**Staphylococcus aureus SAOUHSC_02100 – DUF2154 domain-containing protein [Q2FX07]**

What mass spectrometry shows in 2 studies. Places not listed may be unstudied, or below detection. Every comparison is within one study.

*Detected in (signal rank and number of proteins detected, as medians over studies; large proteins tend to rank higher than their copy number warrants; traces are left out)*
cultured cells  rank 850 of 1300 (1 study)

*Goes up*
Staphylococcus aureus NCTC 8325 cultures in exponential growth phase; 3.13 µM I16 vs DMSO, exponential phase: 3-fold (n=3)
Staphylococcus aureus NCTC 8325 cultures in stationary growth phase; 3.13 µM I16 vs DMSO, stationary phase: 2.1-fold (n=3)